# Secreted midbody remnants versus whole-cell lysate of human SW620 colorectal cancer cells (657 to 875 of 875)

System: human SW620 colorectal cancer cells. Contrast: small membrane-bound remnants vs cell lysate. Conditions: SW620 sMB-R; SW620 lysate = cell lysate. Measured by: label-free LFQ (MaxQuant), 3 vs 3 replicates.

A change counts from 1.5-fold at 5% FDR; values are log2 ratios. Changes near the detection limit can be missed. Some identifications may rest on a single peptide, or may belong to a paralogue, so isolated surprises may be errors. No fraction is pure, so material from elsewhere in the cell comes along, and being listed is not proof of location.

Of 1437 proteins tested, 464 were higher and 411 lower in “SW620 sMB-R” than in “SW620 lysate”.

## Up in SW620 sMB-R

| gene name | accession | log2 fold change | replicates agreeing |
| --- | --- | --- | --- |
| RAC1 | P63000 | +1.3 | 3/3 |
| MYO1E | Q12965 | +1.3 | 3/3 |
| PFKP | Q01813 | +1.3 | 3/3 |
| ATP6V1D | G3V2S6 | +1.2 | 2/2 |
| MARS1 | P56192 | +1.2 | 3/3 |
| LIMS4 | A0A0J9YXC7 | +1.2 | 2/2 |
| PHPT1 | Q9NRX4 | +1.2 | 3/3 |
| MYL12A | J3QRS3 | +1.2 | 3/3 |
| TPM4 | P67936 | +1.2 | 3/3 |
| SCRN1 | Q12765 | +1.2 | 3/3 |
| CPNE3 | O75131 | +1.2 | 3/3 |
| CLIC1 | O00299 | +1.2 | 3/3 |
| ROCK2 | O75116 | +1.2 | 3/3 |
| PIR | O00625 | +1.2 | 3/3 |
| CAPZA2 | P47755 | +1.1 | 3/3 |
| CD81 | E9PJK1 | +1.1 | 3/3 |
| TUBB3 | Q13509 | +1.1 | 3/3 |
| CAPN2 | P17655 | +1.1 | 3/3 |
| CDC42 | P60953 | +1.1 | 3/3 |
| S100A11 | P31949 | +1.1 | 3/3 |
| CAPZB | B1AK87 | +1.1 | 3/3 |
| RAB6A | P20340 | +1.1 | 3/3 |
| PYGL | P06737 | +1.1 | 3/3 |
| PLS3 | P13797 | +1.1 | 3/3 |
| PALD1 | Q9ULE6 | +1.1 | 3/3 |
| CFL1 | P23528 | +1.1 | 3/3 |
| ILK | Q13418 | +1.1 | 3/3 |
| FSCN1 | Q16658 | +1.1 | 3/3 |
| ARF1 | P84077 | +1.1 | 3/3 |
| SEPTIN9 | Q9UHD8 | +1.1 | 3/3 |
| CKB | P12277 | +1.1 | 3/3 |
| YKT6 | O15498 | +1.1 | 3/3 |
| NAPG | Q99747 | +1.0 | 3/3 |
| MYH9 | P35579 | +1.0 | 3/3 |
| PPP2R2A | P63151 | +1.0 | 3/3 |
| RARS1 | P54136 | +1.0 | 3/3 |
| CALU | O43852 | +1.0 | 2/2 |
| PAFAH1B1 | P43034 | +1.0 | 3/3 |
| EIF4A2 | Q14240 | +1.0 | 3/3 |
| USO1 | O60763 | +1.0 | 3/3 |
| CNN3 | Q15417 | +1.0 | 3/3 |
| RAB5C | P51148 | +1.0 | 3/3 |
| AP1B1 | Q10567 | +1.0 | 3/3 |
| CMPK1 | P30085 | +1.0 | 3/3 |
| PRDX5 | P30044 | +1.0 | 3/3 |
| SLC29A1 | Q99808 | +1.0 | 3/3 |
| PRKACA | P17612 | +1.0 | 3/3 |
| NARS1 | O43776 | +1.0 | 3/3 |
| SUMF2 | C9JL30 | +0.9 | 2/2 |
| MOB1A | Q9H8S9 | +0.9 | 3/3 |
| GARS1 | P41250 | +0.9 | 3/3 |
| VPS35 | Q96QK1 | +0.9 | 3/3 |
| RAB11B | Q15907 | +0.9 | 3/3 |
| MYOF | Q9NZM1 | +0.9 | 3/3 |
| LYPLA2 | O95372 | +0.9 | 2/2 |
| CRKL | P46109 | +0.9 | 3/3 |
| PHGDH | O43175 | +0.9 | 3/3 |
| SPTBN1 | Q01082 | +0.9 | 3/3 |
| RDX | P35241 | +0.9 | 3/3 |
| AP1M1 | Q9BXS5 | +0.9 | 3/3 |
| YWHAG | P61981 | +0.9 | 3/3 |
| S100A13 | Q99584 | +0.9 | 3/3 |
| QARS1 | P47897 | +0.8 | 3/3 |
| AP2M1 | A0A087WY71 | +0.8 | 3/3 |
| GCN1 | Q92616 | +0.8 | 3/3 |
| CTPS1 | P17812 | +0.8 | 3/3 |
| AP2B1 | P63010 | +0.8 | 3/3 |
| SARS | Q5T5C7 | +0.8 | 3/3 |
| CLTC | Q00610 | +0.8 | 3/3 |
| GRK2 | P25098 | +0.8 | 3/3 |
| ACO1 | P21399 | +0.8 | 3/3 |
| EIF2AK2 | P19525 | +0.8 | 3/3 |
| AP3B1 | O00203 | +0.8 | 3/3 |
| PREP | P48147 | +0.8 | 3/3 |
| CSNK2A2 | P19784 | +0.7 | 2/2 |
| CPNE1 | F2Z2V0 | +0.7 | 3/3 |
| FASN | P49327 | +0.7 | 3/3 |
| OXSR1 | O95747 | +0.7 | 3/3 |
| KIF5B | P33176 | +0.7 | 3/3 |
| SFN | P31947 | +0.7 | 3/3 |
| OLA1 | J3KQ32 | +0.7 | 3/3 |
| PDXK | O00764 | +0.7 | 3/3 |
| ABHD14B | Q96IU4 | +0.7 | 3/3 |
| AK1 | Q5T9B7 | +0.7 | 3/3 |
| ERP44 | Q9BS26 | +0.7 | 2/2 |
| TAF15 | Q92804 | +0.7 | 3/3 |
| AKR1A1 | P14550 | +0.7 | 3/3 |
| GOT1 | P17174 | +0.7 | 3/3 |
| SPTAN1 | Q13813 | +0.7 | 3/3 |
| VARS1 | P26640 | +0.7 | 3/3 |
| GFPT1 | Q06210 | +0.7 | 3/3 |
| VTA1 | Q9NP79 | +0.6 | 3/3 |
| COPS3 | Q9UNS2 | +0.6 | 2/2 |
| ARF4 | P18085 | +0.6 | 3/3 |
| DARS1 | P14868 | +0.6 | 3/3 |
| TLN1 | Q9Y490 | +0.6 | 3/3 |
| UBA6 | A0AVT1 | +0.6 | 3/3 |
| PAFAH1B2 | P68402 | +0.6 | 3/3 |
| CARS | B4DKY1 | +0.6 | 3/3 |
| ABCF1 | Q8NE71 | +0.6 | 3/3 |
| ALDOA | P04075 | +0.6 | 3/3 |
| VPS29 | F8VXU5 | +0.6 | 3/3 |

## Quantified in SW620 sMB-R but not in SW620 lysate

| gene name | protein id | replicates detected |
| --- | --- | --- |
| PROM1 | O43490 | 3/3 |
| COLGALT1 | Q8NBJ5 | 3/3 |
| VPS45 | Q9NRW7 | 3/3 |
| SRGAP2 | B7ZM87 | 3/3 |

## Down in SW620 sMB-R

| gene name | accession | log2 fold change | replicates agreeing |
| --- | --- | --- | --- |
| THYN1 | Q9P016 | -1.4 | 2/2 |
| GOT2 | P00505 | -1.4 | 3/3 |
| ETFB | P38117 | -1.4 | 3/3 |
| FUS | P35637 | -1.4 | 3/3 |
| XRCC6 | P12956 | -1.4 | 3/3 |
| ATP5PD | O75947 | -1.4 | 2/2 |
| DNAJC9 | Q8WXX5 | -1.4 | 2/2 |
| LARP1 | Q6PKG0 | -1.4 | 2/2 |
| SHMT2 | P34897 | -1.4 | 3/3 |
| EIF6 | P56537 | -1.3 | 3/3 |
| SUGT1 | Q9Y2Z0 | -1.3 | 3/3 |
| SAE1 | M0QZS6 | -1.3 | 2/2 |
| EIF4H | Q15056 | -1.3 | 3/3 |
| PCBP2 | Q15366 | -1.3 | 3/3 |
| TMEM33 | P57088 | -1.3 | 2/2 |
| CBFB | Q13951 | -1.3 | 3/3 |
| CS | B4DJV2 | -1.3 | 3/3 |
| PSMB5 | P28074 | -1.2 | 3/3 |
| DDX1 | Q92499 | -1.2 | 3/3 |
| SRP14 | P37108 | -1.2 | 3/3 |
| SLC25A11 | I3L1P8 | -1.2 | 2/2 |
| MAT2A | P31153 | -1.2 | 3/3 |
| ANXA1 | P04083 | -1.2 | 3/3 |
| SEC22B | O75396 | -1.2 | 2/2 |
| H2AC6 | Q93077 | -1.2 | 2/2 |
| MAPRE1 | Q15691 | -1.2 | 3/3 |
| DPP3 | G3V1D3 | -1.1 | 3/3 |
| SRSF7 | A0A0B4J1Z1 | -1.1 | 2/2 |
| PSMB6 | P28072 | -1.1 | 3/3 |
| PABPC4 | B1ANR0 | -1.1 | 3/3 |
| PSMA1 | P25786 | -1.1 | 3/3 |
| PTGES3 | Q15185 | -1.1 | 3/3 |
| EIF1AX | P47813 | -1.1 | 3/3 |
| ADK | P55263 | -1.1 | 3/3 |
| TUFM | P49411 | -1.1 | 3/3 |
| GRPEL1 | Q9HAV7 | -1.1 | 2/2 |
| EIF4G2 | D3DQV9 | -1.1 | 3/3 |
| SAR1A | Q9NR31 | -1.1 | 2/2 |
| MRPS17 | E9PE17 | -1.0 | 2/2 |
| HSPH1 | Q92598 | -1.0 | 3/3 |
| TARDBP | Q13148 | -1.0 | 3/3 |
| HM13 | Q8TCT9 | -1.0 | 3/3 |
| PPIB | P23284 | -1.0 | 3/3 |
| DBI | B8ZWD1 | -1.0 | 3/3 |
| MDH2 | P40926 | -1.0 | 3/3 |
| ADSL | A0A1B0GWJ0 | -1.0 | 3/3 |
| CACYBP | Q9HB71 | -1.0 | 3/3 |
| RPS12 | P25398 | -1.0 | 3/3 |
| KPNA2 | P52292 | -1.0 | 3/3 |
| CIAPIN1 | H3BV90 | -1.0 | 2/2 |
| G3BP2 | Q9UN86 | -1.0 | 2/2 |
| VAPA | Q9P0L0 | -1.0 | 3/3 |
| RPS21 | Q8WVC2 | -1.0 | 2/2 |
| PABPN1 | Q86U42 | -1.0 | 2/2 |
| SRM | P19623 | -1.0 | 2/2 |
| EIF5A | P63241 | -1.0 | 3/3 |
| AKR1B1 | P15121 | -1.0 | 2/2 |
| SERPINH1 | P50454 | -1.0 | 3/3 |
| CSDE1 | O75534 | -1.0 | 3/3 |
| PSMA2 | P25787 | -1.0 | 3/3 |
| PSMB1 | P20618 | -1.0 | 2/2 |
| TXNDC17 | Q9BRA2 | -1.0 | 3/3 |
| STAU1 | O95793 | -0.9 | 2/2 |
| TSN | E9PGT1 | -0.9 | 3/3 |
| PSMA6 | G3V5Z7 | -0.9 | 3/3 |
| TXNDC5 | Q8NBS9 | -0.9 | 3/3 |
| GLUD1 | P00367 | -0.9 | 3/3 |
| LRRC47 | Q8N1G4 | -0.9 | 3/3 |
| DDX6 | P26196 | -0.9 | 3/3 |
| PSMA3 | P25788 | -0.9 | 3/3 |
| RANBP1 | P43487 | -0.9 | 3/3 |
| PRKCSH | K7ELL7 | -0.9 | 3/3 |
| USP7 | Q93009 | -0.9 | 2/2 |
| TRMT112 | F5GX77 | -0.9 | 3/3 |
| UQCRC1 | P31930 | -0.9 | 2/2 |
| RPL12 | P30050 | -0.9 | 3/3 |
| APOBEC3C | Q9NRW3 | -0.9 | 2/2 |
| RAN | B5MDF5 | -0.8 | 3/3 |
| EML4 | B5MBZ0 | -0.8 | 2/2 |
| PSMB2 | P49721 | -0.8 | 3/3 |
| AHNAK | Q09666 | -0.8 | 3/3 |
| EIF3S3 | B3KS98 | -0.8 | 2/2 |
| NUDC | Q9Y266 | -0.8 | 3/3 |
| ARCN1 | P48444 | -0.8 | 3/3 |
| RPLP1 | P05386 | -0.8 | 2/2 |
| SYK | P43405 | -0.8 | 3/3 |
| SYNCRIP | O60506 | -0.7 | 3/3 |
| EIF2B1 | Q14232 | -0.7 | 2/2 |
| PSMA7 | O14818 | -0.7 | 3/3 |
| NSFL1C | Q9UNZ2 | -0.7 | 2/2 |
| EIF4A1 | P60842 | -0.7 | 3/3 |
| TPT1 | Q5W0H4 | -0.7 | 3/3 |
| PSMC1 | P62191 | -0.7 | 3/3 |
| ACOT7 | O00154 | -0.7 | 3/3 |
| RPL31 | P62899 | -0.7 | 2/2 |
| TECR | Q9NZ01 | -0.7 | 3/3 |
| INF2 | Q27J81 | -0.7 | 3/3 |
| PSMA5 | P28066 | -0.7 | 3/3 |
| RTCB | Q9Y3I0 | -0.7 | 3/3 |
| ZYX | Q15942 | -0.7 | 3/3 |
| HSPA8 | P11142 | -0.7 | 3/3 |
| RPS10-NUDT3 | S4R435 | -0.7 | 3/3 |
| HDLBP | Q00341 | -0.6 | 3/3 |
| CSE1L | P55060 | -0.6 | 3/3 |
| SNX3 | O60493 | -0.6 | 2/2 |
| FKBP4 | Q02790 | -0.6 | 3/3 |
| DSP | P15924 | -0.6 | 3/3 |
| PSAT1 | Q9Y617 | -0.6 | 3/3 |
| PA2G4 | Q9UQ80 | -0.6 | 3/3 |
| NME1-NME2 | Q32Q12 | -0.6 | 3/3 |
| TKT | P29401 | -0.6 | 3/3 |
| MYG1 | Q9HB07 | -0.6 | 3/3 |
| POLR2B | C9J2Y9 | -0.6 | 2/2 |